**CD630_28010, Preprotein translocase, yajc subunit in Clostridioides difficile**

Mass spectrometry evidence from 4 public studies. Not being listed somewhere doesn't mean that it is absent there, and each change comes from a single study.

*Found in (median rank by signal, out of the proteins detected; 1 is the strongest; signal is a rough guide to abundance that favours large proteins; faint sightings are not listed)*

* cultured cells (Clostridioides difficile with Agathobacter rectalis) — rank 180 of 1700 (1 study)
* cultured cells — rank 300 of 1600 (3 studies, 130 to 310)

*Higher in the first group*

* spores of Clostridioides difficile 630 vs vegetative cells of Clostridioides difficile 630 grown in culture | spores vs vegetative cells | 3.7x (n=3)